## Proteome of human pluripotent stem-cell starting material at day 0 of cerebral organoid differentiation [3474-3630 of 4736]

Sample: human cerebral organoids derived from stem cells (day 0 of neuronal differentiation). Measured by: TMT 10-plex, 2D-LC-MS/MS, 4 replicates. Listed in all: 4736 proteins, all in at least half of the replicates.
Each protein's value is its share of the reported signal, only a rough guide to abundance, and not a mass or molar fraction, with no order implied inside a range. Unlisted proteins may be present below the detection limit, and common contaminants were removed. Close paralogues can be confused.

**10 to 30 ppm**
{"Gene": "AATF", "Accession": "Q9NY61", "Protein name": "Protein AATF"}
{"Gene": "ANKRD28", "Accession": "O15084", "Protein name": "Serine/threonine-protein phosphatase 6 regulatory ankyrin repeat subunit A"}
{"Gene": "BMP1", "Accession": "P13497", "Protein name": "Bone morphogenetic protein 1"}
{"Gene": "C19orf25", "Accession": "Q9UFG5", "Protein name": "UPF0449 protein C19orf25"}
{"Gene": "CADM1", "Accession": "Q9BY67", "Protein name": "Cell adhesion molecule 1"}
{"Gene": "CELF4", "Accession": "Q9BZC1", "Protein name": "CUGBP Elav-like family member 4"}
{"Gene": "DHPS", "Accession": "P49366", "Protein name": "Deoxyhypusine synthase"}
{"Gene": "EIPR1", "Accession": "Q53HC9", "Protein name": "EARP and GARP complex-interacting protein 1"}
{"Gene": "IRF2BP1", "Accession": "Q8IU81", "Protein name": "Interferon regulatory factor 2-binding protein 1"}
{"Gene": "LSAMP", "Accession": "Q13449", "Protein name": "Limbic system-associated membrane protein"}
{"Gene": "MAN1B1", "Accession": "Q9UKM7", "Protein name": "Endoplasmic reticulum mannosyl-oligosaccharide 1,2-alpha-mannosidase"}
{"Gene": "PAK1IP1", "Accession": "Q9NWT1", "Protein name": "p21-activated protein kinase-interacting protein 1"}
{"Gene": "PGP", "Accession": "A6NDG6", "Protein name": "Glycerol-3-phosphate phosphatase"}
{"Gene": "PRKAA1", "Accession": "Q13131", "Protein name": "5'-AMP-activated protein kinase catalytic subunit alpha-1"}
{"Gene": "PRMT3", "Accession": "O60678", "Protein name": "Protein arginine N-methyltransferase 3"}
{"Gene": "RPS6KA1", "Accession": "Q15418", "Protein name": "Ribosomal protein S6 kinase alpha-1"}
{"Gene": "SERPINE2", "Accession": "P07093", "Protein name": "Glia-derived nexin"}
{"Gene": "TELO2", "Accession": "Q9Y4R8", "Protein name": "Telomere length regulation protein TEL2 homolog"}
{"Gene": "TM9SF1", "Accession": "O15321", "Protein name": "Transmembrane 9 superfamily member 1"}
{"Gene": "TRAF6", "Accession": "Q9Y4K3", "Protein name": "TNF receptor-associated factor 6"}
{"Gene": "TRAPPC2L", "Accession": "Q9UL33", "Protein name": "Trafficking protein particle complex subunit 2-like protein"}

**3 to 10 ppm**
{"Gene": "ACSL6", "Accession": "Q9UKU0", "Name": "Long-chain-fatty-acid--CoA ligase 6"}
{"Gene": "AGAP3", "Accession": "Q96P47", "Name": "Arf-GAP with GTPase, ANK repeat and PH domain-containing protein 3"}
{"Gene": "ARFGAP2", "Accession": "Q8N6H7", "Name": "ADP-ribosylation factor GTPase-activating protein 2"}
{"Gene": "ARHGAP17", "Accession": "Q68EM7", "Name": "Rho GTPase-activating protein 17"}
{"Gene": "ARID1B", "Accession": "Q8NFD5", "Name": "AT-rich interactive domain-containing protein 1B"}
{"Gene": "ATE1", "Accession": "O95260", "Name": "Arginyl-tRNA--protein transferase 1"}
{"Gene": "ATP6V1G2", "Accession": "O95670", "Name": "V-type proton ATPase subunit G 2"}
{"Gene": "ATRIP", "Accession": "Q8WXE1", "Name": "ATR-interacting protein"}
{"Gene": "BAX", "Accession": "Q07812", "Name": "Apoptosis regulator BAX"}
{"Gene": "BCHE", "Accession": "P06276", "Name": "Cholinesterase"}
{"Gene": "BUD13", "Accession": "Q9BRD0", "Name": "BUD13 homolog"}
{"Gene": "CAMSAP1", "Accession": "Q5T5Y3", "Name": "Calmodulin-regulated spectrin-associated protein 1"}
{"Gene": "CCDC51", "Accession": "Q96ER9", "Name": "Mitochondrial potassium channel"}
{"Gene": "CCDC86", "Accession": "Q9H6F5", "Name": "Coiled-coil domain-containing protein 86"}
{"Gene": "CCDC93", "Accession": "Q567U6", "Name": "Coiled-coil domain-containing protein 93"}
{"Gene": "CDC40", "Accession": "O60508", "Name": "Pre-mRNA-processing factor 17"}
{"Gene": "CDKAL1", "Accession": "Q5VV42", "Name": "Threonylcarbamoyladenosine tRNA methylthiotransferase"}
{"Gene": "COG3", "Accession": "Q96JB2", "Name": "Conserved oligomeric Golgi complex subunit 3"}
{"Gene": "COG5", "Accession": "Q9UP83", "Name": "Conserved oligomeric Golgi complex subunit 5"}
{"Gene": "COQ6", "Accession": "Q9Y2Z9", "Name": "Ubiquinone biosynthesis monooxygenase COQ6, mitochondrial"}
{"Gene": "CRELD1", "Accession": "Q96HD1", "Name": "Protein disulfide isomerase CRELD1"}
{"Gene": "CSRP2", "Accession": "Q16527", "Name": "Cysteine and glycine-rich protein 2"}
{"Gene": "DIP2C", "Accession": "Q9Y2E4", "Name": "Disco-interacting protein 2 homolog C"}
{"Gene": "DOLPP1", "Accession": "Q86YN1", "Name": "Dolichyldiphosphatase 1"}
{"Gene": "DR1", "Accession": "Q01658", "Name": "Protein Dr1"}
{"Gene": "DUSP23", "Accession": "Q9BVJ7", "Name": "Dual specificity protein phosphatase 23"}
{"Gene": "EI24", "Accession": "O14681", "Name": "Etoposide-induced protein 2.4 homolog"}
{"Gene": "EIF2B5", "Accession": "Q13144", "Name": "Translation initiation factor eIF2B subunit epsilon"}
{"Gene": "ELMOD2", "Accession": "Q8IZ81", "Name": "ELMO domain-containing protein 2"}
{"Gene": "ENPP4", "Accession": "Q9Y6X5", "Name": "Bis(5'-adenosyl)-triphosphatase ENPP4"}
{"Gene": "EP400", "Accession": "Q96L91", "Name": "E1A-binding protein p400"}
{"Gene": "EPN2", "Accession": "O95208", "Name": "Epsin-2"}
{"Gene": "FGD4", "Accession": "Q96M96", "Name": "FYVE, RhoGEF and PH domain-containing protein 4"}
{"Gene": "FUCA2", "Accession": "Q9BTY2", "Name": "Plasma alpha-L-fucosidase"}
{"Gene": "GALNT1", "Accession": "Q10472", "Name": "Polypeptide N-acetylgalactosaminyltransferase 1"}
{"Gene": "GATD1", "Accession": "Q8NB37", "Name": "Glutamine amidotransferase-like class 1 domain-containing protein 1"}
{"Gene": "GBE1", "Accession": "Q04446", "Name": "1,4-alpha-glucan-branching enzyme"}
{"Gene": "GGCT", "Accession": "O75223", "Name": "Gamma-glutamylcyclotransferase"}
{"Gene": "GOLT1B", "Accession": "Q9Y3E0", "Name": "Vesicle transport protein GOT1B"}
{"Gene": "GPSM2", "Accession": "P81274", "Name": "G-protein-signaling modulator 2"}
{"Gene": "HMG20A", "Accession": "Q9NP66", "Name": "High mobility group protein 20A"}
{"Gene": "HOMER1", "Accession": "Q86YM7", "Name": "Homer protein homolog 1"}
{"Gene": "IFT122", "Accession": "Q9HBG6", "Name": "Intraflagellar transport protein 122 homolog"}
{"Gene": "IGBP1", "Accession": "P78318", "Name": "Immunoglobulin-binding protein 1"}
{"Gene": "INTS1", "Accession": "Q8N201", "Name": "Integrator complex subunit 1"}
{"Gene": "ITGA5", "Accession": "P08648", "Name": "Integrin alpha-5"}
{"Gene": "KIAA0319L", "Accession": "Q8IZA0", "Name": "Dyslexia-associated protein KIAA0319-like protein"}
{"Gene": "KIF11", "Accession": "P52732", "Name": "Kinesin-like protein KIF11"}
{"Gene": "LAMB1", "Accession": "P07942", "Name": "Laminin subunit beta-1"}
{"Gene": "LDB1", "Accession": "Q86U70", "Name": "LIM domain-binding protein 1"}
{"Gene": "LENG8", "Accession": "Q96PV6", "Name": "Leukocyte receptor cluster member 8"}
{"Gene": "LRRC8A", "Accession": "Q8IWT6", "Name": "Volume-regulated anion channel subunit LRRC8A"}
{"Gene": "LRRN1", "Accession": "Q6UXK5", "Name": "Leucine-rich repeat neuronal protein 1"}
{"Gene": "MAPK10", "Accession": "P53779", "Name": "Mitogen-activated protein kinase 10"}
{"Gene": "MED24", "Accession": "O75448", "Name": "Mediator of RNA polymerase II transcription subunit 24"}
{"Gene": "MIOS", "Accession": "Q9NXC5", "Name": "GATOR2 complex protein MIOS"}
{"Gene": "MOB3A", "Accession": "Q96BX8", "Name": "MOB kinase activator 3A"}
{"Gene": "MRPL47", "Accession": "Q9HD33", "Name": "Large ribosomal subunit protein uL29m"}
{"Gene": "MRPS26", "Accession": "Q9BYN8", "Name": "Small ribosomal subunit protein mS26"}
{"Gene": "MRPS35", "Accession": "P82673", "Name": "Small ribosomal subunit protein mS35"}
{"Gene": "MTIF3", "Accession": "Q9H2K0", "Name": "Translation initiation factor IF-3, mitochondrial"}
{"Gene": "NAT14", "Accession": "Q8WUY8", "Name": "Probable N-acetyltransferase 14"}
{"Gene": "NAXD", "Accession": "Q8IW45", "Name": "ATP-dependent (S)-NAD(P)H-hydrate dehydratase"}
{"Gene": "NDNF", "Accession": "Q8TB73", "Name": "Protein NDNF"}
{"Gene": "NGLY1", "Accession": "Q96IV0", "Name": "Peptide-N(4)-(N-acetyl-beta-glucosaminyl)asparagine amidase"}
{"Gene": "NLE1", "Accession": "Q9NVX2", "Name": "Notchless protein homolog 1"}
{"Gene": "NOP10", "Accession": "Q9NPE3", "Name": "H/ACA ribonucleoprotein complex subunit 3"}
{"Gene": "NOVA1", "Accession": "P51513", "Name": "RNA-binding protein Nova-1"}
{"Gene": "NR2F1", "Accession": "P10589", "Name": "COUP transcription factor 1"}
{"Gene": "NRF1", "Accession": "Q16656", "Name": "Nuclear respiratory factor 1"}
{"Gene": "NRXN2", "Accession": "Q9P2S2", "Name": "Neurexin-2"}
{"Gene": "NRXN3", "Accession": "Q9Y4C0", "Name": "Neurexin-3"}
{"Gene": "NUDT1", "Accession": "P36639", "Name": "Oxidized purine nucleoside triphosphate hydrolase"}
{"Gene": "PALS1", "Accession": "Q8N3R9", "Name": "Protein PALS1"}
{"Gene": "PCDH9", "Accession": "Q9HC56", "Name": "Protocadherin-9"}
{"Gene": "PCSK1N", "Accession": "Q9UHG2", "Name": "ProSAAS"}
{"Gene": "PDCD4", "Accession": "Q53EL6", "Name": "Programmed cell death protein 4"}
{"Gene": "PDPK1/PDPK2P", "Accession": "O15530", "Name": "3-phosphoinositide-dependent protein kinase 1"}
{"Gene": "PHKB", "Accession": "Q93100", "Name": "Phosphorylase b kinase regulatory subunit beta"}
{"Gene": "PIGO", "Accession": "Q8TEQ8", "Name": "GPI ethanolamine phosphate transferase 3, catalytic subunit"}
{"Gene": "PITHD1", "Accession": "Q9GZP4", "Name": "PITH domain-containing protein 1"}
{"Gene": "PLOD2", "Accession": "O00469", "Name": "Procollagen-lysine,2-oxoglutarate 5-dioxygenase 2"}
{"Gene": "POLR2D", "Accession": "O15514", "Name": "DNA-directed RNA polymerase II subunit RPB4"}
{"Gene": "POLR3B", "Accession": "Q9NW08", "Name": "DNA-directed RNA polymerase III subunit RPC2"}
{"Gene": "PPIP5K2", "Accession": "O43314", "Name": "Inositol hexakisphosphate and diphosphoinositol-pentakisphosphate kinase 2"}
{"Gene": "RAB33A", "Accession": "Q14088", "Name": "Ras-related protein Rab-33A"}
{"Gene": "RACGAP1", "Accession": "Q9H0H5", "Name": "Rac GTPase-activating protein 1"}
{"Gene": "RAF1/ARAF", "Accession": "P04049", "Name": "RAF proto-oncogene serine/threonine-protein kinase"}
{"Gene": "RASSF2", "Accession": "P50749", "Name": "Ras association domain-containing protein 2"}
{"Gene": "RBM27", "Accession": "Q9P2N5", "Name": "RNA-binding protein 27"}
{"Gene": "REEP2", "Accession": "Q9BRK0", "Name": "Receptor expression-enhancing protein 2"}
{"Gene": "ROCK1", "Accession": "Q13464", "Name": "Rho-associated protein kinase 1"}
{"Gene": "RPS6KB1", "Accession": "P23443", "Name": "Ribosomal protein S6 kinase beta-1"}
{"Gene": "RRP7A", "Accession": "Q9Y3A4", "Name": "Ribosomal RNA-processing protein 7 homolog A"}
{"Gene": "SETD3", "Accession": "Q86TU7", "Name": "Actin-histidine N-methyltransferase"}
{"Gene": "SLC35B2", "Accession": "Q8TB61", "Name": "Adenosine 3'-phospho 5'-phosphosulfate transporter 1"}
{"Gene": "SLC4A1AP", "Accession": "Q9BWU0", "Name": "Kanadaptin"}
{"Gene": "SLC9A6", "Accession": "Q92581", "Name": "Sodium/hydrogen exchanger 6"}
{"Gene": "SMARCD3", "Accession": "Q6STE5", "Name": "SWI/SNF-related matrix-associated actin-dependent regulator of chromatin subfamily D member 3"}
{"Gene": "SMIM20", "Accession": "Q8N5G0", "Name": "Small integral membrane protein 20"}
{"Gene": "SMPD3", "Accession": "Q9NY59", "Name": "Sphingomyelin phosphodiesterase 3"}
{"Gene": "SNF8", "Accession": "Q96H20", "Name": "Vacuolar-sorting protein SNF8"}
{"Gene": "SORBS1", "Accession": "Q9BX66", "Name": "Sorbin and SH3 domain-containing protein 1"}
{"Gene": "SPAG7", "Accession": "O75391", "Name": "Sperm-associated antigen 7"}
{"Gene": "SPC25", "Accession": "Q9HBM1", "Name": "Kinetochore protein Spc25"}
{"Gene": "STAT5B/STAT5A", "Accession": "P51692", "Name": "Signal transducer and activator of transcription 5B"}
{"Gene": "STRN", "Accession": "O43815", "Name": "Striatin"}
{"Gene": "STX5", "Accession": "Q13190", "Name": "Syntaxin-5"}
{"Gene": "TATDN1", "Accession": "Q6P1N9", "Name": "Deoxyribonuclease TATDN1"}
{"Gene": "TAX1BP3", "Accession": "O14907", "Name": "Tax1-binding protein 3"}
{"Gene": "TBC1D10B", "Accession": "Q4KMP7", "Name": "TBC1 domain family member 10B"}
{"Gene": "TERF2", "Accession": "Q15554", "Name": "Telomeric repeat-binding factor 2"}
{"Gene": "TMEM106B", "Accession": "Q9NUM4", "Name": "Transmembrane protein 106B"}
{"Gene": "TMEM132A", "Accession": "Q24JP5", "Name": "Transmembrane protein 132A"}
{"Gene": "TMEM165", "Accession": "Q9HC07", "Name": "Putative divalent cation/proton antiporter TMEM165"}
{"Gene": "TMEM192", "Accession": "Q8IY95", "Name": "Transmembrane protein 192"}
{"Gene": "TMEM68", "Accession": "Q96MH6", "Name": "DGAT1/2-independent enzyme synthesizing storage lipids"}
{"Gene": "TMEM70", "Accession": "Q9BUB7", "Name": "Transmembrane protein 70, mitochondrial"}
{"Gene": "TOR1A", "Accession": "O14656", "Name": "Torsin-1A"}
{"Gene": "TPPP", "Accession": "O94811", "Name": "Tubulin polymerization-promoting protein"}
{"Gene": "TRAPPC6B", "Accession": "Q86SZ2", "Name": "Trafficking protein particle complex subunit 6B"}
{"Gene": "TRIM27", "Accession": "P14373", "Name": "Zinc finger protein RFP"}
{"Gene": "UNC13B", "Accession": "O14795", "Name": "Protein unc-13 homolog B"}
{"Gene": "USE1", "Accession": "Q9NZ43", "Name": "Vesicle transport protein USE1"}
{"Gene": "USP19", "Accession": "O94966", "Name": "Ubiquitin carboxyl-terminal hydrolase 19"}
{"Gene": "VCPIP1", "Accession": "Q96JH7", "Name": "Deubiquitinating protein VCPIP1"}
{"Gene": "VPS13C", "Accession": "Q709C8", "Name": "Intermembrane lipid transfer protein VPS13C"}
{"Gene": "VPS26C", "Accession": "O14972", "Name": "Vacuolar protein sorting-associated protein 26C"}
{"Gene": "VPS33A", "Accession": "Q96AX1", "Name": "Vacuolar protein sorting-associated protein 33A"}
{"Gene": "WDR11", "Accession": "Q9BZH6", "Name": "WD repeat-containing protein 11"}
{"Gene": "WDR26", "Accession": "Q9H7D7", "Name": "WD repeat-containing protein 26"}
{"Gene": "XPR1", "Accession": "Q9UBH6", "Name": "Solute carrier family 53 member 1"}
{"Gene": "XRCC4", "Accession": "Q13426", "Name": "DNA repair protein XRCC4"}
{"Gene": "YBEY", "Accession": "P58557", "Name": "Endoribonuclease YbeY"}
{"Gene": "ZNF24", "Accession": "P17028", "Name": "Zinc finger protein 24"}
{"Gene": "ZNF292", "Accession": "O60281", "Name": "Zinc finger protein 292"}